# Ube2i – SUMO-conjugating enzyme UBC9, Mus musculus (entries 1 to 201 of 402)

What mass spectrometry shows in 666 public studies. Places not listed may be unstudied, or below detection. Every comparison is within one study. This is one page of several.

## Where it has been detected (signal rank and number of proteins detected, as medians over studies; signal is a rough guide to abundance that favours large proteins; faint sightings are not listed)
* pancreatic cancer organoids: rank 180 of 5100 (1 study)
* pluripotent stem cells: rank 200 of 7000 (1 study)
* spleen T cells: rank 160 of 3300 (1 study)
* Paneth cells: rank 190 of 4600 (1 study)
* marginal zone B cells: rank 220 of 4900 (1 study)
* Paneth cells (Mus musculus with Salmonella enterica): rank 210 of 4600 (1 study)
* splenic marginal zone B cells: rank 220 of 4900 (1 study)
* forearm bone: rank 250 of 6400 (1 study)
* pancreatic epithelial cells: rank 230 of 5400 (1 study)
* femur: rank 260 of 6200 (1 study)
* γδT17 cells: rank 270 of 6100 (1 study)
* pelvis: rank 280 of 6100 (1 study)
* neocortex: rank 260 of 5100 (1 study)
* inhibitory forebrain neurons: rank 240 of 3800 (1 study)
* activated splenocytes: rank 280 of 5000 (1 study)
* pancreatic cancer cells: rank 340 of 7100 (1 study)
* neuroblastoma tumor: rank 410 of 8200 (2 studies, 400 to 420)
* thymus: rank 400 of 7800 (3 studies, 270 to 460)
* late 1-cell embryo: rank 320 of 5200 (2 studies, 300 to 350)
* late 2-cell embryo: rank 330 of 5200 (2 studies, 320 to 340)
* lung adenocarcinoma cells: rank 340 of 5500 (1 study)
* round spermatids: rank 360 of 6100 (2 studies, 310 to 400)
* oocytes and preimplantation embryos: rank 230 of 2600 (1 study)
* CD4+ T cells: rank 360 of 6100 (9 studies, middle half 230 to 680)
* hematopoietic progenitor cells: rank 380 of 6600 (1 study)
* bone marrow inflammatory monocytes: rank 380 of 6700 (1 study)
* MII oocytes: rank 340 of 5200 (3 studies, 340 to 730)
* calvaria: rank 340 of 4600 (1 study)
* spleen: rank 410 of 6300 (12 studies, middle half 290 to 780)
* mast cells: rank 420 of 6600 (1 study)
* BMA3.1A7 cells: rank 390 of 5500 (1 study)
* Hoxb8 progenitor cells: rank 360 of 4800 (1 study)
* T cells: rank 380 of 5100 (4 studies, 240 to 840)
* embryo: rank 390 of 5400 (2 studies, 340 to 450)
* spleen B cells: rank 420 of 5900 (2 studies, 270 to 570)
* peritoneal macrophages: rank 450 of 6800 (1 study)
* small cell lung cancer cells: rank 420 of 5700 (1 study)
* head: rank 420 of 5800 (1 study)
* hepatoma cells: rank 520 of 8600 (1 study)
* microglia: rank 430 of 6000 (9 studies, middle half 360 to 540)
* embryonic cerebral cortex: rank 440 of 6200 (2 studies, 340 to 560)
* CGR8 cells: rank 440 of 6000 (1 study)
* renal proximal tubule cells: rank 260 of 2000 (1 study)
* activated B cells: rank 510 of 7800 (2 studies, 480 to 540)
* glomeruli: rank 570 of 9700 (1 study)
* Neuro-2a cells: rank 430 of 5200 (4 studies, 240 to 610)
* spinal cord stem cell cultures: rank 420 of 4900 (1 study)
* fetal liver HSPCs: rank 370 of 3800 (1 study)
* natural killer cells: rank 410 of 4600 (2 studies, 230 to 590)
* J774A.1 cells: rank 480 of 5900 (1 study)
* splenic CD4+ T cells: rank 260 of 1700 (1 study)
* small intestine: rank 490 of 6000 (2 studies, 440 to 540)
* Hepa 1-6 cells: rank 500 of 6100 (2 studies, 460 to 540)
* preMegE bone marrow progenitors: rank 420 of 4200 (1 study)
* gastruloids: rank 460 of 5000 (1 study)
* dentate gyrus granule cell layer: rank 410 of 3700 (1 study)
* CD8+ T cells: rank 540 of 6500 (15 studies, middle half 310 to 920)
* hematopoietic stem cells: rank 470 of 4900 (2 studies, 470 to 480)
* CLU177 cells: rank 450 of 4100 (1 study)
* activated T cells: rank 340 of 2300 (1 study)
* Ba/F3 cells: rank 510 of 4900 (3 studies, 440 to 870)
* AML cells: rank 540 of 5600 (1 study)
* muscle stem cells: rank 560 of 5900 (2 studies, 430 to 690)
* bone marrow pro/pre-B cells: rank 480 of 4200 (1 study)
* spermatocytes: rank 620 of 7000 (1 study)
* preosteoclasts: rank 560 of 5600 (1 study)
* cytotoxic T cells: rank 610 of 6600 (5 studies, 460 to 770)
* somites: rank 660 of 7500 (1 study)
* bEnd.3 cells: rank 560 of 5300 (2 studies, 480 to 640)
* cardiac outflow tract: rank 620 of 6200 (1 study)
* splenic red pulp macrophages: rank 630 of 6400 (1 study)
* germinal vesicle oocytes: rank 490 of 3800 (2 studies, 380 to 600)
* testis: rank 620 of 5900 (7 studies, 310 to 1400)
* anterior presomitic mesoderm: rank 700 of 7500 (1 study)
* preCFU-E bone marrow progenitors: rank 540 of 4400 (1 study)
* morula: rank 470 of 3300 (3 studies, 350 to 590)
* skin: rank 630 of 5400 (2 studies, 500 to 750)
* B cells: rank 660 of 6000 (3 studies, 220 to 2100)
* naive CD8+ T cells: rank 590 of 4700 (2 studies, 390 to 780)
* posterior presomitic mesoderm: rank 750 of 7400 (1 study)
* embryonic stem cells: rank 620 of 4900 (25 studies, middle half 430 to 870)
* pre-B cells: rank 480 of 3000 (2 studies, 87 to 880)
* Hoxb8-derived macrophages: rank 650 of 5100 (2 studies, 600 to 690)
* BV-2 cells: rank 700 of 6000 (5 studies, 520 to 1200)
* retinal progenitor cells: rank 630 of 4700 (1 study)
* kidney glomerulus: rank 900 of 8800 (1 study)
* blastocyst: rank 630 of 4200 (5 studies, 420 to 840)
* intestine: rank 860 of 7800 (2 studies, 520 to 1200)
* cultured microglia: rank 820 of 7000 (1 study)
* iKras PDAC cells: rank 700 of 5100 (1 study)
* ovary: rank 820 of 6900 (2 studies, 690 to 960)
* calvarial osteoblasts: rank 690 of 4800 (1 study)
* embryonic fibroblasts: rank 700 of 5000 (25 studies, middle half 580 to 1200)
* spermatogonia: rank 770 of 5900 (2 studies, 660 to 880)
* lymph node T cells: rank 840 of 7000 (1 study)
* cerebellum: rank 750 of 5500 (9 studies, middle half 700 to 1200)
* MEF cells: rank 730 of 5100 (1 study)
* lung fibroblasts: rank 860 of 7100 (1 study)
* MutuDC cells: rank 820 of 6400 (1 study)
* macrophages: rank 760 of 5500 (2 studies, 680 to 840)
* neural progenitor cells: rank 500 of 2400 (3 studies, 340 to 520)
* jejunum: rank 770 of 5400 (3 studies, 400 to 1200)
* LSK hematopoietic stem and progenitor cells: rank 410 of 1500 (1 study)
* mIMCD-3 cells: rank 750 of 5100 (2 studies, 320 to 1200)
* orthotopic ovarian tumor: rank 320 of 930 (1 study)
* bone marrow: rank 710 of 4400 (4 studies, 440 to 1200)
* blood basophils: rank 650 of 3700 (1 study)
* leukemia stem cells: rank 830 of 6100 (2 studies, 700 to 970)
* AML12 cells: rank 700 of 4100 (3 studies, 640 to 760)
* mammary tumor cells: rank 570 of 2800 (2 studies, 550 to 600)
* peripheral nerve: rank 600 of 2900 (1 study)
* IMG microglial cells: rank 970 of 7700 (2 studies, 900 to 1000)
* pericytes: rank 790 of 5000 (1 study)
* immortalized bone marrow-derived macrophages: rank 750 of 4400 (5 studies, 550 to 1200)
* LM3 cells: rank 860 of 5800 (1 study)
* hippocampal CA pyramidal cell layer: rank 700 of 3800 (1 study)
* blood myeloid cells: rank 910 of 6000 (1 study)
* blood progenitor cells: rank 1100 of 8300 (1 study)
* naive CD4+ T cells: rank 570 of 2300 (2 studies, 500 to 650)
* Hoxb8-derived neutrophils: rank 750 of 3900 (1 study)
* T-cell blasts: rank 780 of 4100 (1 study)
* MPC3 cells: rank 610 of 2500 (1 study)
* E0771 cells: rank 940 of 6000 (1 study)
* neural stem cells: rank 730 of 3600 (4 studies, 400 to 1100)
* NIH-3T3 cells: rank 830 of 4600 (8 studies, middle half 700 to 1100)
* 4-cell embryo: rank 570 of 2000 (3 studies, 300 to 640)
* reprogrammed hepatocytes: rank 780 of 3800 (1 study)
* 8-cell embryo: rank 620 of 2400 (3 studies, 360 to 740)
* subcutaneous white adipose tissue: rank 990 of 6100 (3 studies, 940 to 2100)
* gonadal white adipocytes: rank 1100 of 7600 (1 study)
* intestinal crypts: rank 820 of 4100 (1 study)
* Pfa1 embryonic fibroblasts: rank 680 of 2800 (1 study)
* KPK cells: rank 790 of 3700 (1 study)
* RAW264.7 cells: rank 930 of 5100 (4 studies, 480 to 1600)
* 2-cell embryo: rank 570 of 1800 (2 studies, 550 to 580)
* Hoxb8-FL cells: rank 670 of 2600 (1 study)
* alveolar macrophages: rank 840 of 4000 (1 study)
* bone marrow monocytes: rank 910 of 4100 (1 study)
* intestinal epithelial cells: rank 1200 of 7300 (1 study)
* peritoneal exudate cells: rank 980 of 4700 (1 study)
* fibroblasts: rank 1100 of 6400 (2 studies, 620 to 1700)
* cortical GFP-negative cells: rank 900 of 3900 (2 studies, 770 to 1000)
* tail tendon: rank 700 of 2300 (1 study)
* large intestine: rank 1200 of 7300 (1 study)
* Pfa1 cells: rank 950 of 4100 (1 study)
* oocytes: rank 800 of 2800 (6 studies, 480 to 1300)
* embryo head: rank 1300 of 7400 (1 study)
* lung tumor: rank 1100 of 5000 (2 studies, 930 to 1200)
* 1-cell embryo: rank 680 of 2000 (2 studies, 580 to 770)
* striatum: rank 1200 of 5700 (7 studies, 930 to 4000)
* stomach: rank 1400 of 7700 (3 studies, 630 to 1700)
* metaphase II oocytes: rank 640 of 1600 (1 study)
* skin fibroblasts: rank 1200 of 5400 (1 study)
* epididymal white adipose tissue: rank 1200 of 5500 (4 studies, 970 to 2000)
* retina: rank 970 of 3800 (12 studies, middle half 830 to 1200)
* back skin: rank 970 of 3600 (1 study)
* spinal cord neural stem cells: rank 1200 of 5400 (1 study)
* colon (Mus musculus with Citrobacter rodentium): rank 1100 of 4700 (1 study)
* neural retina: rank 1300 of 6200 (2 studies, 1200 to 1400)
* primary myoblasts: rank 1200 of 5000 (2 studies, 470 to 1900)
* blood plasma: rank 820 of 2400 (1 study)
* cortical neurons: rank 1200 of 5200 (8 studies, middle half 870 to 1400)
* paw skin: rank 1400 of 6900 (2 studies, 1200 to 1600)
* pancreatic islets: rank 1300 of 5900 (5 studies, 1200 to 5700)
* 3T3-L1 adipocytes: rank 940 of 3000 (1 study)
* distal colon: rank 1400 of 6000 (1 study)
* monocytic MDSCs: rank 760 of 1900 (1 study)
* C2C12 cells: rank 1400 of 6100 (2 studies, 250 to 2500)
* cerebral cortex: rank 1200 of 5000 (13 studies, middle half 1000 to 2200)
* lung: rank 1300 of 5800 (17 studies, middle half 1200 to 1600)
* KP-1 cells: rank 1100 of 3600 (1 study)
* saliva: rank 930 of 2700 (1 study)
* ileum: rank 1100 of 3800 (2 studies, 980 to 1200)
* kidney medullary cells: rank 1200 of 4200 (1 study)
* astrocytes: rank 1500 of 6800 (2 studies, 900 to 2100)
* hypothalamus: rank 1400 of 6200 (6 studies, 490 to 4700)
* RIL-175 cells: rank 790 of 1900 (1 study)
* CT26 cells: rank 840 of 2100 (1 study)
* granulosa cells: rank 1000 of 3200 (1 study)
* rod photoreceptors: rank 600 of 1100 (1 study)
* pancreas: rank 1600 of 7400 (2 studies, 1500 to 1600)
* LLC cells: rank 1400 of 5500 (1 study)
* proximal colon: rank 1400 of 5900 (1 study)
* C2C12 myoblasts: rank 760 of 1700 (1 study)
* B16 cells: rank 1400 of 5600 (1 study)
* bone marrow-derived macrophages: rank 1200 of 4300 (12 studies, middle half 670 to 1600)
* intestinal organoids: rank 1300 of 4600 (3 studies, 1100 to 1900)
* B16-F10 cells: rank 1600 of 7400 (1 study)
* RAW264.7 cells (Mus musculus with Streptococcus suis): rank 1000 of 2800 (1 study)
* cortical cultures: rank 1200 of 4200 (1 study)
* cortico-hippocampal neurons: rank 1200 of 3800 (1 study)
* lens: rank 1100 of 3100 (2 studies, 1000 to 1100)
* peritoneal mast cells: rank 1300 of 4700 (1 study)
* colon epithelial cells: rank 1500 of 5800 (4 studies, 590 to 3500)
* Th2 cells: rank 1700 of 7200 (2 studies, 1100 to 2300)
* podocytes: rank 1500 of 5500 (2 studies, 960 to 2000)
* bone marrow-derived dendritic cells (Mus musculus with Murine coronavirus): rank 1000 of 2600 (1 study)
* glomerulus: rank 1400 of 5100 (4 studies, 620 to 2200)
* visceral adipose tissue: rank 1600 of 6300 (2 studies, 1100 to 2100)
* forepaw: rank 1200 of 3500 (1 study)
* prefrontal cortex: rank 1500 of 5600 (4 studies, 1300 to 2400)